Homo sapiens NAXD, ATP-dependent (S)-NAD(P)H-hydrate dehydratase (entries 1 to 278 of 556)

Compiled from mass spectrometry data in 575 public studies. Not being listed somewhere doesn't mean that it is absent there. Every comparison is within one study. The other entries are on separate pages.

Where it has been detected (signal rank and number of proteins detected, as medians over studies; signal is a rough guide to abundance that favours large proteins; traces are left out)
LPS141 cells; rank 660 of 8200 (1 study)
cardiac organoids; rank 620 of 6600 (1 study)
perirhinal cortex; rank 540 of 4900 (1 study)
mammary xenograft tumor (Homo sapiens with Mus musculus); rank 760 of 8100 (1 study)
VCaP cells; rank 770 of 6300 (2 studies, 750 to 790)
premotor cortex; rank 600 of 3700 (1 study)
lens; rank 300 of 880 (2 studies, 250 to 350)
frontal cortex; rank 660 of 3500 (6 studies, 560 to 1200)
medulla oblongata; rank 630 of 2900 (1 study)
CA1 region of hippocampus; rank 850 of 5300 (1 study)
prefrontal cortex; rank 840 of 5100 (2 studies, 340 to 1300)
pancreatic neuroendocrine neoplasm; rank 980 of 7000 (1 study)
entorhinal cortex; rank 840 of 4800 (1 study)
cerebral cortex; rank 900 of 5500 (5 studies, 670 to 1500)
dentate gyrus; rank 850 of 4900 (1 study)
motor cortex; rank 720 of 3000 (1 study)
hippocampus; rank 860 of 4100 (4 studies, 690 to 920)
adrenal medulla; rank 680 of 2400 (1 study)
substantia nigra; rank 960 of 4800 (3 studies, 800 to 1200)
retinal pigment epithelium; rank 1200 of 7100 (1 study)
brain; rank 970 of 4700 (5 studies, 860 to 1800)
2-cell embryo; rank 1100 of 6100 (1 study)
soleus muscle; rank 1000 of 4700 (2 studies, 790 to 1200)
brainstem; rank 950 of 4000 (1 study)
myotubes; rank 1100 of 4800 (1 study)
germinal vesicle oocytes; rank 1200 of 6000 (1 study)
primary hepatocytes; rank 1100 of 5400 (2 studies, 1000 to 1200)
white matter; rank 860 of 3100 (4 studies, 780 to 1000)
cerebellum; rank 960 of 3700 (5 studies, 600 to 1800)
right atrium; rank 1100 of 5200 (2 studies, 1100 to 1200)
skeletal muscle fibers; rank 780 of 2400 (3 studies, 520 to 1500)
parietal cortex; rank 970 of 3700 (1 study)
adrenal gland; rank 1300 of 6300 (3 studies, 850 to 1600)
temporal lobe; rank 1000 of 3800 (1 study)
iPSC-derived dopaminergic neurons; rank 1600 of 8800 (1 study)
left atrium; rank 1200 of 5300 (1 study)
articular chondrocytes; rank 1500 of 7200 (1 study)
heart left ventricle; rank 1300 of 5500 (3 studies, 1200 to 1300)
colon submucosa/wall; rank 970 of 3000 (1 study)
hippocampal graft (Homo sapiens with Mus musculus); rank 1500 of 7600 (1 study)
intervertebral disc; rank 660 of 1400 (1 study)
dorsolateral prefrontal cortex; rank 950 of 2800 (1 study)
interventricular septum; rank 1300 of 5400 (1 study)
stem cell-derived cardiomyocyte aggregates; rank 1100 of 4000 (1 study)
prostate; rank 1300 of 4700 (2 studies, 1000 to 1500)
left ventricle; rank 1300 of 5000 (5 studies, 1000 to 2300)
choroid plexus organoids; rank 1500 of 6300 (1 study)
occipital artery; rank 1200 of 4200 (1 study)
LGG275 astrocytoma cells; rank 1400 of 5300 (1 study)
medulloblastoma tumor; rank 1700 of 8300 (1 study)
ovary; rank 1200 of 3600 (2 studies, 1100 to 1200)
olfactory bulb; rank 1100 of 3000 (2 studies, 650 to 1500)
muscle-tendon tissue; rank 1100 of 3000 (1 study)
prostate cancer organoids; rank 1700 of 7100 (1 study)
type 2 skeletal muscle fibers; rank 860 of 1900 (1 study)
synovial fibroblasts; rank 1300 of 4100 (2 studies, 1200 to 1400)
skin tumor; rank 1600 of 6500 (1 study)
Burkitt lymphoma tumor; rank 1400 of 4900 (1 study)
glioblastoma tumor; rank 1100 of 3100 (1 study)
type 1 skeletal muscle fibers; rank 900 of 1900 (1 study)
kidney; rank 1100 of 3100 (8 studies, middle half 1100 to 1500)
kidney tubulointerstitium; rank 1700 of 6800 (1 study)
high-grade glioma; rank 1400 of 4600 (1 study)
seminal vesicle; rank 890 of 1800 (1 study)
pancreatic islets; rank 1400 of 4700 (3 studies, 860 to 2300)
iPSC-derived cortical neurons; rank 1400 of 4600 (1 study)
iPSC-derived midbrain dopaminergic neurons; rank 1800 of 6800 (2 studies, 1500 to 2000)
patient-derived tumoroids; rank 1700 of 6600 (1 study)
iPSC-derived midbrain progenitor cells; rank 1700 of 6700 (1 study)
cultured adipocytes; rank 1700 of 6000 (1 study)
SW1463 cells; rank 2000 of 8600 (1 study)
iPSC-derived retinal pigment epithelium; rank 1900 of 7600 (1 study)
temporal artery; rank 1400 of 4200 (1 study)
testis; rank 1400 of 3900 (2 studies, 1200 to 1500)
prostate tumor orthograft (Homo sapiens with Mus musculus); rank 1200 of 3000 (1 study)
SK-MEL-147 cells; rank 2000 of 8000 (1 study)
hepatocytes; rank 1300 of 3500 (7 studies, 1100 to 2000)
thoracic aorta; rank 1800 of 6800 (1 study)
cartilage chondrocytes; rank 1200 of 3100 (1 study)
right ventricle myocardium; rank 1100 of 2600 (1 study)
left ventricle myocardium; rank 1100 of 2700 (1 study)
thyroid gland; rank 1400 of 4100 (2 studies, 1200 to 1700)
pancreas; rank 1300 of 3600 (6 studies, 1000 to 1800)
meninges; rank 1200 of 2800 (2 studies, 900 to 1500)
bone marrow mesenchymal stromal cells; rank 1700 of 5800 (1 study)
blood; rank 1300 of 3400 (1 study)
myocardium; rank 1200 of 2800 (1 study)
esophagus; rank 1700 of 6000 (1 study)
liver; rank 1500 of 4700 (21 studies, middle half 1300 to 1700)
kidney cortex; rank 1600 of 4600 (2 studies, 1500 to 1600)
skeletal muscle; rank 1100 of 2300 (14 studies, middle half 800 to 1300)
craniopharyngioma; rank 1400 of 3600 (1 study)
skeletal muscle myotubes; rank 1300 of 3300 (1 study)
colon goblet cells; rank 1900 of 6800 (1 study)
medulloblastoma; rank 2100 of 7700 (2 studies, 1700 to 2400)
colon; rank 1600 of 4300 (6 studies, 930 to 2500)
amygdala; rank 990 of 1700 (1 study)
HepaRG cells; rank 1200 of 2300 (2 studies, 720 to 1600)
tear fluid; rank 1300 of 3100 (3 studies, 1300 to 1900)
synovial membrane; rank 2000 of 7000 (1 study)
exocrine pancreas; rank 1900 of 5800 (2 studies, 1800 to 1900)
kidney organoids; rank 1500 of 3800 (2 studies, 1300 to 1800)
lung; rank 1700 of 4600 (6 studies, 910 to 2600)
occipital cortex; rank 1600 of 3800 (1 study)
subcutaneous adipose tissue; rank 1600 of 3900 (3 studies, 1100 to 3000)
jejunal enterocytes; rank 2000 of 6200 (1 study)
anus; rank 1300 of 2600 (1 study)
tumor; rank 2000 of 6200 (1 study)
pheochromocytoma cells; rank 1600 of 3600 (1 study)
transplanted colon organoids; rank 1800 of 4700 (1 study)
infrarenal aorta; rank 1300 of 2300 (1 study)
kidney tubules; rank 1900 of 5000 (1 study)
HT-29 cells; rank 2600 of 9400 (2 studies, 2300 to 2900)
bronchoalveolar lavage fluid; rank 1800 of 4600 (1 study)
hepatocyte spheroids; rank 1500 of 3200 (3 studies, 1300 to 2400)
sperm; rank 1700 of 3800 (6 studies, 1100 to 2500)
blastocyst; rank 2100 of 5800 (1 study)
DKFZ-BT40 cells; rank 2000 of 5600 (1 study)
LNCaP cells; rank 2200 of 6600 (3 studies, 1800 to 5200)
SK-MEL-2 cells; rank 2400 of 8000 (1 study)
SW620 cells; rank 2200 of 6700 (4 studies, 1500 to 2800)
telencephalic organoids; rank 2100 of 5900 (1 study)
right atrial appendage; rank 1700 of 3900 (1 study)
rectal cancer; rank 1700 of 4000 (1 study)
heart; rank 1500 of 2800 (3 studies, 960 to 1700)
cerebral organoids; rank 2300 of 6800 (5 studies, 980 to 4300)
femoral artery; rank 1700 of 3600 (1 study)
melanoma; rank 2400 of 7300 (3 studies, 2100 to 3800)
cortical organoids; rank 1900 of 4900 (4 studies, 1100 to 2200)
differentiated neurons; rank 1600 of 3200 (1 study)
meningioma; rank 1300 of 2100 (1 study)
iris; rank 1500 of 2800 (1 study)
DKFZ-BT66 cells; rank 2200 of 5700 (1 study)
induced hepatocytes; rank 2200 of 5900 (1 study)
stratum corneum; rank 1700 of 3500 (1 study)
SK-N-BE(2) cells; rank 2500 of 7600 (1 study)
thyroid; rank 1300 of 2100 (2 studies, 1300 to 1400)
neurons; rank 2200 of 5800 (1 study)
T2 cells; rank 2000 of 4700 (1 study)
A431 cells; rank 2600 of 7900 (3 studies, 1600 to 5500)
visceral adipose tissue; rank 1300 of 2000 (2 studies, 920 to 1700)
trigeminal ganglion; rank 1400 of 2300 (1 study)
paraganglioma; rank 1700 of 3500 (1 study)
endometrium; rank 1900 of 4000 (1 study)
mesangial cells; rank 2500 of 6800 (1 study)
oocytes; rank 1300 of 1900 (1 study)
sensorimotor cortex; rank 1700 of 3200 (1 study)
middle temporal gyrus; rank 1700 of 3200 (1 study)
midbrain organoids; rank 2000 of 4400 (2 studies, 1500 to 2400)
naive T cells; rank 2200 of 5400 (1 study)
epidermis; rank 1600 of 2600 (1 study)
granulosa cells; rank 1900 of 4000 (4 studies, 1400 to 2100)
ABC-1 cells; rank 1800 of 3300 (1 study)
HEL cells; rank 2300 of 5500 (1 study)
urinary bladder; rank 2100 of 4600 (1 study)
organotypic epidermis; rank 2500 of 6700 (1 study)
amnion; rank 1400 of 2100 (1 study)
MDA-MB-468 cells; rank 2400 of 6200 (4 studies, 1800 to 3200)
HCC1937 cells; rank 2000 of 4100 (1 study)
spleen; rank 1800 of 3200 (1 study)
SW1990 cells; rank 2600 of 7000 (1 study)
BLM cells; rank 2700 of 7700 (1 study)
pluripotent stem cell-derived neurons; rank 2000 of 4100 (1 study)
Purkinje cells; rank 1800 of 3400 (1 study)
iPSC-derived neurons; rank 2700 of 7500 (4 studies, 1700 to 4400)
brown adipocytes; rank 1700 of 3100 (1 study)
colorectal adenoma; rank 2300 of 5200 (2 studies, 2100 to 2500)
breast; rank 2400 of 5900 (3 studies, 1800 to 3200)
Mono-Mac-6 cells; rank 2500 of 6000 (1 study)
mitral valve; rank 1700 of 3000 (1 study)
skin; rank 1900 of 3600 (4 studies, 1500 to 2300)
liver spheroids; rank 2500 of 5900 (1 study)
Capan-2 cells; rank 2200 of 4900 (1 study)
ovarian tumor; rank 2800 of 7300 (3 studies, 2200 to 4200)
exocrine pancreas parenchyma; rank 1600 of 2500 (1 study)
SW480 and SW620 cells; rank 2000 of 3700 (1 study)
adipocytes; rank 2000 of 3700 (2 studies, 1500 to 2400)
UPMM2 cells; rank 1800 of 3000 (1 study)
anterior lens capsule; rank 2400 of 5500 (1 study)
jejunal mucosa; rank 2600 of 6400 (1 study)
stem cell-derived islets; rank 2200 of 4700 (1 study)
temporal cortex; rank 2300 of 4800 (2 studies, 1800 to 2800)
colon organoids; rank 2900 of 7500 (1 study)
SK-BR-3 cells; rank 2500 of 5600 (1 study)
SW480 cells; rank 2900 of 7900 (5 studies, 1700 to 4000)
MDA-MB-415 cells; rank 2100 of 4000 (1 study)
skin organoid epidermis; rank 2800 of 7100 (1 study)
fibroblasts (Homo sapiens with Human betaherpesvirus 5); rank 2800 of 6900 (1 study)
Merkel cell carcinoma xenograft tumor (Homo sapiens with Mus musculus); rank 3400 of 11000 (1 study)
prostate cancer cells; rank 3300 of 9600 (1 study)
Jurkat cells; rank 2900 of 7500 (7 studies, 1500 to 5300)
carotid atherosclerotic plaque; rank 2200 of 4400 (1 study)
placenta; rank 1700 of 2500 (1 study)
pancreatic tumor epithelium; rank 1900 of 3200 (1 study)
lentoid bodies; rank 3200 of 8700 (1 study)
breast tumor; rank 2300 of 4700 (4 studies, 1800 to 3000)
double-positive cells; rank 2600 of 5800 (1 study)
bile duct; rank 2300 of 4600 (1 study)
KM12C cells; rank 2800 of 6800 (1 study)
fibroblasts (Homo sapiens with human cytomegalovirus); rank 2800 of 6600 (1 study)
OE19 cells; rank 1900 of 3200 (1 study)
pancreatic tumor; rank 3100 of 8200 (2 studies, 2500 to 3700)
22Rv1 cells; rank 2800 of 6700 (3 studies, 2700 to 4100)
nasal epithelium ALI culture; rank 2300 of 4300 (1 study)
D283 Med cells; rank 3400 of 9600 (1 study)
adipose tissue mast cells; rank 1900 of 3000 (1 study)
RC-K8 cells; rank 3100 of 7800 (1 study)
patient-derived glioblastoma cells; rank 2200 of 4100 (1 study)
pancreatic stroma; rank 2500 of 5300 (1 study)
MM6 cells; rank 2700 of 5900 (1 study)
fibroblasts; rank 2900 of 6800 (3 studies, 2500 to 5100)
pancreatic ductal adenocarcinoma xenograft (Homo sapiens with Mus musculus); rank 1800 of 2800 (1 study)
NCI-H1975 cells; rank 3100 of 7900 (1 study)
aortic valve; rank 2200 of 3800 (1 study)
nasal epithelium ALI culture (Homo sapiens with Severe acute respiratory syndrome coronavirus 2); rank 2300 of 4300 (1 study)
dermal microvascular endothelial cells; rank 2800 of 6500 (1 study)
colon mucosa; rank 2200 of 3700 (4 studies, 2000 to 3400)
iPSC-derived neural cells; rank 3200 of 8300 (1 study)
colorectal tumor; rank 2800 of 6100 (3 studies, 2400 to 3000)
CD34+ hematopoietic stem/progenitor cells; rank 3000 of 7000 (1 study)
glioblastoma primary cells; rank 2000 of 3200 (1 study)
liver metastasis; rank 3000 of 7000 (1 study)
skin fibroblasts; rank 2900 of 6400 (2 studies, 2500 to 3200)
placental villi (Homo sapiens with Zika virus); rank 2000 of 3200 (1 study)
NB1 cells; rank 3300 of 8300 (2 studies, 2900 to 3600)
memory T cells; rank 2700 of 5500 (1 study)
induced neurons; rank 3000 of 7000 (4 studies, 1500 to 5000)
dermal fibroblasts; rank 2700 of 5300 (6 studies, 1900 to 4400)
THP-1 macrophages; rank 2700 of 5500 (5 studies, 1500 to 4200)
skin mast cells; rank 2000 of 2900 (1 study)
HFFF-TERT fibroblasts (Homo sapiens with human cytomegalovirus); rank 3200 of 7300 (1 study)
microglia; rank 3100 of 7200 (1 study)
chronic lymphocytic leukemia cells; rank 2000 of 3000 (1 study)
TT cells; rank 3300 of 8100 (1 study)
HFF-1 cells (Homo sapiens with Human betaherpesvirus 5); rank 2600 of 5100 (1 study)
LS1034 cells; rank 3300 of 7900 (1 study)
conventional CD4+ T cells; rank 2000 of 3000 (1 study)
iPSC-derived astrocytes (Homo sapiens with JC polyomavirus); rank 3300 of 7600 (1 study)
KM12SM cells; rank 3100 of 6700 (1 study)
Caco-2 cells (Homo sapiens with Severe acute respiratory syndrome coronavirus 2); rank 2600 of 4900 (1 study)
endothelial colony forming cells; rank 3400 of 8300 (1 study)
SCaBER cells; rank 2800 of 5400 (1 study)
MFM223 and MDA-MB-231 cells; rank 3100 of 6900 (1 study)
differentiated neural progenitor cells; rank 2900 of 5900 (1 study)
PL-21 cells; rank 2900 of 5700 (1 study)
pericytes; rank 3000 of 6500 (1 study)
iPSC-derived astrocytes; rank 3100 of 6800 (4 studies, 2400 to 3700)
A375 cells; rank 3400 of 8100 (3 studies, 610 to 5100)
lung tumor; rank 2900 of 5700 (4 studies, 1900 to 3700)
HFF-1 cells; rank 3200 of 7200 (2 studies, 2800 to 3700)
Hep3B2.1-7 cells; rank 3100 of 6600 (1 study)
valve interstitial cells; rank 3400 of 7600 (1 study)
AML cells; rank 3000 of 5800 (4 studies, 2200 to 4200)
placental villi; rank 2200 of 3200 (1 study)
cardiac microtissue; rank 2200 of 3300 (1 study)
CD4+CCR6+ T cells; rank 2700 of 5000 (1 study)
skull bone marrow; rank 2600 of 4300 (1 study)
NCI-H1568 cells; rank 3300 of 7200 (1 study)
pericytes (Homo sapiens with Severe acute respiratory syndrome coronavirus 2); rank 3200 of 6500 (1 study)
coronary artery smooth muscle cells; rank 2300 of 3400 (1 study)
K029A cells; rank 3200 of 6600 (1 study)
iPSC-derived neuronal cells; rank 3500 of 7600 (1 study)
LS180 cells; rank 4200 of 11000 (1 study)
teratoma; rank 2300 of 3400 (1 study)
pericytes (Homo sapiens with Human immunodeficiency virus 1 with Severe acute respiratory syndrome coronavirus 2); rank 3200 of 6500 (1 study)
BT-474 cells; rank 3100 of 6100 (3 studies, 2700 to 3300)
jejunal enteroids; rank 3300 of 6700 (1 study)
T47D cells; rank 3200 of 6200 (2 studies, 2800 to 3600)
blood platelets; rank 2600 of 4100 (1 study)
enteroids; rank 3200 of 6300 (1 study)
intestinal organoid monolayers (Homo sapiens with microbial community); rank 3300 of 6300 (1 study)
KGN cells; rank 2600 of 4100 (1 study)
NCI-H2030 cells; rank 3700 of 7900 (1 study)
pelvis bone marrow; rank 3100 of 5500 (1 study)
mobilized peripheral blood CD34+ cells; rank 3800 of 8300 (1 study)
WM239A cells; rank 3500 of 7200 (1 study)
pancreatic duct-like organoids; rank 2700 of 4200 (1 study)
peripheral blood mononuclear cells; rank 3300 of 6100 (4 studies, 2700 to 4100)